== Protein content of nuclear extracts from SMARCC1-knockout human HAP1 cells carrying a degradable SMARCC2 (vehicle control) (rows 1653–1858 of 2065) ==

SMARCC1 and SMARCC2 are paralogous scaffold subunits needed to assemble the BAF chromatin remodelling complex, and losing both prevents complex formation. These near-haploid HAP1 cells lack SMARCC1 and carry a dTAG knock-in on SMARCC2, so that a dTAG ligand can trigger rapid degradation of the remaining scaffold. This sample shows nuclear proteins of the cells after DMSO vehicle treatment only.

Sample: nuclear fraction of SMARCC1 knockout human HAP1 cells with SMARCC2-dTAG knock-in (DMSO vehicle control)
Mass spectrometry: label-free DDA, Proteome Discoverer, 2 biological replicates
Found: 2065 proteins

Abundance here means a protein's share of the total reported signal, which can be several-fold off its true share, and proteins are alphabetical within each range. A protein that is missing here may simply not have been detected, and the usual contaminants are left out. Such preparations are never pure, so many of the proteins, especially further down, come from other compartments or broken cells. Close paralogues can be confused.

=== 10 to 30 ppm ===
Adenosylhomocysteinase (AHCY): annotated in: cytoplasm and melanosome; Aminoacyl tRNA synthase complex-interacting multifunctional protein 2 (AIMP2): annotated in: cytoplasm and cytosol; A-kinase anchor protein 9 (AKAP9): annotated in: Golgi and cytoplasm; Ankyrin repeat domain-containing protein 11 (ANKRD11): annotated in: nucleus; Rho GTPase-activating protein 11A (ARHGAP11A): annotated in: nucleus; AT-rich interactive domain-containing protein 4B (ARID4B): annotated in: nucleus and cytoplasm; Phospholipid-transporting ATPase IG (ATP11C): annotated in: cell membrane and endoplasmic reticulum; V-type proton ATPase subunit E 1 (ATP6V1E1): annotated in: apical cell membrane and cytoplasmic vesicle; V-type proton ATPase subunit G 1 (ATP6V1G1): annotated in: apical cell membrane; BAR/IMD domain-containing adapter protein 2-like 1 (BAIAP2L1): annotated in: cytoplasm and cytoskeleton; BRCA1-associated RING domain protein 1 (BARD1): annotated in: nucleus; Bromodomain-containing protein 1 (BRD1): annotated in: nucleus and chromosome; Bromodomain-containing protein 8 (BRD8): annotated in: nucleus; Splicing factor Cactin (CACTIN): annotated in: nucleus and cytoplasm; Calcium/calmodulin-dependent protein kinase type II subunit delta (CAMK2D): annotated in: cell membrane and sarcolemma; Cullin-associated NEDD8-dissociated protein 1 (CAND1): annotated in: cytoplasm and nucleus; Coiled-coil domain-containing protein 85C (CCDC85C): annotated in: cell junction and tight junction; Cyclin-A2 (CCNA2): annotated in: nucleus and cytoplasm; Cyclin-C (CCNC): annotated in: nucleus; Cell division cycle protein 20 homolog (CDC20): annotated in: cytoplasm and cytoskeleton; Cyclin-dependent kinase 13 (CDK13): annotated in: nucleus; CDK5 regulatory subunit-associated protein 2 (CDK5RAP2): annotated in: cytoplasm and cytoskeleton; Cyclin-dependent kinase 8 (CDK8): annotated in: nucleus; Centromere-associated protein E (CENPE): annotated in: chromosome and centromere; Centromere protein Q (CENPQ): annotated in: nucleus and chromosome; Centrin-2 (CETN2): annotated in: cytoplasm and cytoskeleton; Coiled-coil-helix-coiled-coil-helix domain-containing protein 2 (CHCHD2): annotated in: nucleus and mitochondrion.
Citron Rho-interacting kinase (CIT): annotated in: cytoplasm; CAP-Gly domain-containing linker protein 2 (CLIP2): annotated in: cytoplasm and cytoskeleton; Mitochondrial disaggregase (CLPB): annotated in: mitochondrion; Coatomer subunit beta' (COPB2): annotated in: cytoplasm and cytosol; Protein cramped-like (CRAMP1): annotated in: nucleus; CTD small phosphatase-like protein 2 (CTDSPL2); CWF19-like protein 1 (CWF19L1); CXXC-type zinc finger protein 1 (CXXC1): annotated in: nucleus; Dachshund homolog 1 (DACH1): annotated in: nucleus; Dynactin subunit 3 (DCTN3): annotated in: cytoplasm and cytoskeleton; DNA damage-binding protein 2 (DDB2): annotated in: nucleus and chromosome; ATP-dependent RNA helicase DHX29 (DHX29): annotated in: cytoplasm; Exosome complex exonuclease RRP44 (DIS3): annotated in: cytoplasm and nucleus; DnaJ homolog subfamily B member 1 (DNAJB1): annotated in: cytoplasm and nucleus; DnaJ homolog subfamily B member 11 (DNAJB11): annotated in: endoplasmic reticulum; Deoxynucleotidyltransferase terminal-interacting protein 1 (DNTTIP1): annotated in: nucleus; Deoxynucleotidyltransferase terminal-interacting protein 2 (DNTTIP2): annotated in: nucleus and nucleolus; D-aminoacyl-tRNA deacylase 1 (DTD1): annotated in: nucleus and cytoplasm; Dynein light chain Tctex-type 1 (DYNLT1): annotated in: Golgi and cytoplasm; Protein EFR3 homolog A (EFR3A): annotated in: cell membrane and cytoplasm; Eukaryotic translation initiation factor 3 subunit D (EIF3D): annotated in: cytoplasm; Eukaryotic translation initiation factor 3 subunit H (EIF3H): annotated in: cytoplasm; Eukaryotic translation initiation factor 4H (EIF4H): annotated in: cytoplasm and perinuclear region; Endoplasmic reticulum membrane protein complex subunit 7 (EMC7): annotated in: endoplasmic reticulum; ER membrane protein complex subunit 8 (EMC8): annotated in: endoplasmic reticulum; Erlin-1 (ERLIN1): annotated in: endoplasmic reticulum; FERM, ARHGEF and pleckstrin domain-containing protein 1 (FARP1): annotated in: cell membrane and synapse.
rRNA-processing protein FCF1 homolog (FCF1): annotated in: nucleus and nucleolus; Peptidyl-prolyl cis-trans isomerase FKBP4 (FKBP4): annotated in: cytoplasm and cytosol; UAP56-interacting factor (FYTTD1): annotated in: nucleus and nucleoplasm; Transcriptional repressor p66-alpha (GATAD2A): annotated in: nucleus and chromosome; Transcriptional repressor p66-beta (GATAD2B): annotated in: nucleus and chromosome; Ganglioside-induced differentiation-associated protein 1 (GDAP1): annotated in: mitochondrion and cytoplasm; Rab GDP dissociation inhibitor beta (GDI2): annotated in: cytoplasm and membrane; PDZ domain-containing protein GIPC1 (GIPC1): annotated in: cytoplasm and membrane; Guanine nucleotide-binding protein G(i) subunit alpha-1 (GNAI1): annotated in: nucleus and cytoplasm; G patch domain-containing protein 1 (GPATCH1); Neuronal membrane glycoprotein M6-a (GPM6A): annotated in: cell membrane and cell projection; Glycogen synthase kinase-3 beta (GSK3B): annotated in: cytoplasm and nucleus; Glutathione S-transferase P (GSTP1): annotated in: cytoplasm and mitochondrion; General transcription factor IIH subunit 1 (GTF2H1): annotated in: nucleus; General transcription factor IIH subunit 2 (GTF2H2): annotated in: nucleus; General transcription factor IIH subunit 4 (GTF2H4): annotated in: nucleus; Heparan sulfate 2-O-sulfotransferase 1 (HS2ST1): annotated in: Golgi; Heat shock protein 105 kDa (HSPH1): annotated in: cytoplasm; U3 small nucleolar ribonucleoprotein protein IMP4 (IMP4): annotated in: nucleus and nucleolus; Integrator complex subunit 6-like (INTS6L); Importin-5 (IPO5): annotated in: cytoplasm and nucleus; Integrin beta-1 (ITGB1): annotated in: cell membrane and cell projection; Inositol-trisphosphate 3-kinase A (ITPKA): annotated in: cytoplasm and cytoskeleton; Kinase D-interacting substrate of 220 kDa (KIDINS220): annotated in: membrane and late endosome; Kinesin light chain 1 (KLC1): annotated in: cell projection and growth cone; Histone-lysine N-methyltransferase 2B (KMT2B): annotated in: nucleus; Importin subunit alpha-7 (KPNA6).
La-related protein 4B (LARP4B): annotated in: cytoplasm and cytosol; Leucine-rich repeat-containing protein 7 (LRRC7): annotated in: cytoplasm and postsynaptic density; Protein LSM14 homolog B (LSM14B): annotated in: cytoplasm and cytoplasmic ribonucleoprotein granule; Lipolysis-stimulated lipoprotein receptor (LSR): annotated in: cell membrane and cell junction; Amine oxidase [flavin-containing] A (MAOA): annotated in: mitochondrion; Mitogen-activated protein kinase kinase kinase kinase 4 (MAP4K4): annotated in: cytoplasm; Serine/threonine-protein kinase MARK1 (MARK1): annotated in: cell membrane and cytoplasm; Mediator of RNA polymerase II transcription subunit 15 (MED15): annotated in: cytoplasm and nucleus; Mediator of RNA polymerase II transcription subunit 20 (MED20): annotated in: nucleus; Mediator of RNA polymerase II transcription subunit 28 (MED28): annotated in: nucleus and cytoplasm; Mediator of RNA polymerase II transcription subunit 4 (MED4): annotated in: nucleus; MICOS complex subunit MIC13 (MICOS13): annotated in: mitochondrion; Protein ENL (MLLT1): annotated in: nucleus; MORF4 family-associated protein 1 (MRFAP1): annotated in: nucleus and cytoplasm; Large ribosomal subunit protein bL19m (MRPL19): annotated in: mitochondrion; Large ribosomal subunit protein uL22m (MRPL22): annotated in: mitochondrion; Large ribosomal subunit protein mL38 (MRPL38): annotated in: mitochondrion; Large ribosomal subunit protein mL40 (MRPL40): annotated in: mitochondrion; Large ribosomal subunit protein mL41 (MRPL41): annotated in: mitochondrion; Large ribosomal subunit protein mL62 (MRPL58): annotated in: mitochondrion; Small ribosomal subunit protein uS12m (MRPS12): annotated in: mitochondrion; Small ribosomal subunit protein uS17m (MRPS17): annotated in: mitochondrion; Large ribosomal subunit protein mL66 (MRPS18A): annotated in: mitochondrion; Small ribosomal subunit protein uS2m (MRPS2): annotated in: mitochondrion; Small ribosomal subunit protein mS33 (MRPS33): annotated in: mitochondrion; Microtubule cross-linking factor 2 (MTCL2): annotated in: cytoplasm and cytoskeleton; Metal-response element-binding transcription factor 2 (MTF2): annotated in: nucleus.
Metaxin-2 (MTX2): annotated in: mitochondrion; Mevalonate kinase (MVK): annotated in: cytoplasm and peroxisome; Unconventional myosin-VI (MYO6): annotated in: Golgi and nucleus; Nuclear autoantigenic sperm protein (NASP): annotated in: cytoplasm and nucleus; Condensin-2 complex subunit D3 (NCAPD3): annotated in: nucleus; Condensin-2 complex subunit H2 (NCAPH2): annotated in: nucleus and chromosome; BOS complex subunit NCLN (NCLN): annotated in: endoplasmic reticulum; NADH dehydrogenase [ubiquinone] 1 alpha subcomplex subunit 5 (NDUFA5): annotated in: mitochondrion; NADH dehydrogenase [ubiquinone] iron-sulfur protein 5 (NDUFS5): annotated in: mitochondrion; NADH dehydrogenase [ubiquinone] iron-sulfur protein 8, mitochondrial (NDUFS8): annotated in: mitochondrion; Nectin-2 (NECTIN2): annotated in: cell membrane; Protein NEDD1 (NEDD1): annotated in: cytoplasm and cytoskeleton; Negative elongation factor E (NELFE): annotated in: nucleus and chromosome; Nucleoside diphosphate kinase B (NME2): annotated in: cytoplasm and cell projection; Nuclear pore complex protein Nup107 (NUP107): annotated in: nucleus and nuclear pore complex; Nuclear pore complex protein Nup133 (NUP133): annotated in: nucleus and nuclear pore complex; Nucleoporin Nup43 (NUP43): annotated in: chromosome and centromere; Origin recognition complex subunit 3 (ORC3): annotated in: nucleus and chromosome; PEST proteolytic signal-containing nuclear protein (PCNP): annotated in: nucleus; 28 kDa heat- and acid-stable phosphoprotein (PDAP1); Programmed cell death protein 7 (PDCD7): annotated in: nucleus; Protein pelota homolog (PELO): annotated in: cytoplasm; PHD finger protein 21A (PHF21A): annotated in: nucleus; Pleckstrin homology domain-containing family A member 7 (PLEKHA7): annotated in: cell junction and adherens junction; RNA-binding protein PNO1 (PNO1): annotated in: nucleus and nucleolus; DNA-directed RNA polymerase II subunit RPB3 (POLR2C): annotated in: nucleus; Serine/threonine-protein phosphatase 2A 56 kDa regulatory subunit epsilon isoform (PPP2R5E): annotated in: cytoplasm.
Mitochondrial ribonuclease P catalytic subunit (PRORP): annotated in: mitochondrion; Proteasome subunit beta type-1 (PSMB1): annotated in: cytoplasm and nucleus; Proteasome subunit beta type-5 (PSMB5): annotated in: cytoplasm and nucleus; 26S proteasome regulatory subunit 7 (PSMC2): annotated in: cytoplasm; 26S proteasome regulatory subunit 10B (PSMC6): annotated in: cytoplasm and nucleus; 26S proteasome non-ATPase regulatory subunit 13 (PSMD13); 26S proteasome non-ATPase regulatory subunit 14 (PSMD14); Protein tyrosine phosphatase type IVA 1 (PTP4A1): annotated in: cell membrane and early endosome; Ras-related protein Rab-10 (RAB10): annotated in: cytoplasmic vesicle membrane and Golgi; Ras-related protein Rab-35 (RAB35): annotated in: cell membrane and membrane; Ras-related protein Rab-8B (RAB8B): annotated in: cell membrane and cytoplasmic vesicle; Retinoblastoma-associated protein (RB1): annotated in: nucleus and cytoplasm; RNA-binding protein 45 (RBM45): annotated in: cytoplasm and nucleus; REST corepressor 1 (RCOR1): annotated in: nucleus; Mitochondrial Rho GTPase 1 (RHOT1): annotated in: mitochondrion; Ribosomal oxygenase 1 (RIOX1): annotated in: nucleus and nucleolus; Retinitis pigmentosa 9 protein (RP9): annotated in: nucleus; Regulation of nuclear pre-mRNA domain-containing protein 1A (RPRD1A): annotated in: nucleus; Small ribosomal subunit protein eS24 (RPS24): annotated in: cytoplasm and nucleus; Mitochondrial mRNA pseudouridine synthase RPUSD3 (RPUSD3): annotated in: mitochondrion; Arginine/serine-rich coiled-coil protein 2 (RSRC2); Sorting and assembly machinery component 50 homolog (SAMM50): annotated in: mitochondrion and cytoplasm; Sec1 family domain-containing protein 1 (SCFD1): annotated in: cytoplasm and endoplasmic reticulum; Succinate dehydrogenase [ubiquinone] cytochrome b small subunit, mitochondrial (SDHD): annotated in: mitochondrion; Protein SEC13 homolog (SEC13): annotated in: cytoplasmic vesicle and copii-coated vesicle membrane; Translocation protein SEC62 (SEC62): annotated in: endoplasmic reticulum; Septin-10 (SEPTIN10): annotated in: cytoplasm and cytoskeleton.
Histone-lysine N-methyltransferase SETD2 (SETD2): annotated in: nucleus and chromosome; Sideroflexin-4 (SFXN4): annotated in: mitochondrion; SAGA-associated factor 29 (SGF29): annotated in: nucleus; Sphingosine-1-phosphate lyase 1 (SGPL1): annotated in: endoplasmic reticulum; SHC SH2 domain-binding protein 1 (SHCBP1): annotated in: midbody and cytoplasm; Leucine-rich repeat protein SHOC-2 (SHOC2): annotated in: cytoplasm and nucleus; Spindle and kinetochore-associated protein 2 (SKA2): annotated in: cytoplasm and cytoskeleton; Spindle and kinetochore-associated protein 3 (SKA3): annotated in: cytoplasm and cytoskeleton; Ski oncogene (SKI): annotated in: nucleus; Electrogenic aspartate/glutamate antiporter SLC25A12, mitochondrial (SLC25A12): annotated in: mitochondrion; Mitochondrial ornithine transporter 1 (SLC25A15): annotated in: mitochondrion; Mitochondrial glutamate carrier 1 (SLC25A22): annotated in: mitochondrion; Mothers against decapentaplegic homolog 4 (SMAD4): annotated in: cytoplasm and nucleus; Structural maintenance of chromosomes protein 6 (SMC6): annotated in: nucleus and chromosome; U4/U6.U5 small nuclear ribonucleoprotein 27 kDa protein (SNRNP27): annotated in: nucleus; Beta-2-syntrophin (SNTB2): annotated in: membrane and cytoplasmic vesicle; Sterol O-acyltransferase 1 (SOAT1): annotated in: endoplasmic reticulum; Putative protein FAM10A4 (ST13P4): annotated in: cytoplasm; STING ER exit protein (STEEP1): annotated in: cytoplasm and endoplasmic reticulum; Transcription initiation factor TFIID subunit 7 (TAF7): annotated in: nucleus; Mitochondrial import inner membrane translocase subunit Tim21 (TIMM21): annotated in: mitochondrion; Mitochondrial import inner membrane translocase subunit Tim9 (TIMM9): annotated in: mitochondrion; Transketolase (TKT); Calcium load-activated calcium channel (TMCO1): annotated in: endoplasmic reticulum and Golgi; Transmembrane emp24 domain-containing protein 4 (TMED4): annotated in: endoplasmic reticulum; Sigma intracellular receptor 2 (TMEM97): annotated in: rough endoplasmic reticulum membrane and nucleus; 182 kDa tankyrase-1-binding protein (TNKS1BP1): annotated in: nucleus and cytoplasm.
Torsin-1A-interacting protein 1 (TOR1AIP1): annotated in: nucleus; Gamma-tubulin complex component 2 (TUBGCP2): annotated in: cytoplasm and cytoskeleton; Twinfilin-2 (TWF2): annotated in: cytoplasm and cytoskeleton; Alpha-taxilin (TXLNA); Ubiquitin-conjugating enzyme E2 A (UBE2A): annotated in: late endosome and lysosome; Ubiquitin carboxyl-terminal hydrolase 42 (USP42); rRNA-processing protein UTP23 homolog (UTP23): annotated in: nucleus and nucleolus; U3 small nucleolar RNA-associated protein 6 homolog (UTP6): annotated in: nucleus and nucleolus; Tyrosine--tRNA ligase, cytoplasmic (YARS1): annotated in: cytoplasm and nucleus; Y-box-binding protein 3 (YBX3): annotated in: cytoplasm and nucleus; Tyrosine-protein kinase Yes (YES1): annotated in: cell membrane and cytoplasm; YTH domain-containing family protein 2 (YTHDF2): annotated in: cytoplasm and cytosol; YTH domain-containing family protein 3 (YTHDF3): annotated in: cytoplasm and cytosol; Zinc finger CCCH domain-containing protein 15 (ZC3H15): annotated in: cytoplasm and nucleus; E3 ubiquitin-protein ligase ZNF598 (ZNF598): annotated in: cytoplasm and cytosol; Zinc finger protein 740 (ZNF740): annotated in: nucleus; Zinc finger Ran-binding domain-containing protein 2 (ZRANB2): annotated in: nucleus.